Felis catus FH (Fumarate hydratase, mitochondrial) [M3W459]

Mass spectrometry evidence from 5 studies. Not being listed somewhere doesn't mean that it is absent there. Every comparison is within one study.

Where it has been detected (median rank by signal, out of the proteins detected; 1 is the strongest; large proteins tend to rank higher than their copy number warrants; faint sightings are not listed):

  oocytes — rank 92 of 3200 (1 study)
  renal cortex — rank 86 of 2600 (1 study)
  renal medulla — rank 120 of 2400 (1 study)
  heart — rank 94 of 530 (1 study)
  skeletal muscle — rank 220 of 2100 (1 study)
  brain — rank 200 of 1300 (1 study)
  connective tissue — rank 920 of 1800 (1 study)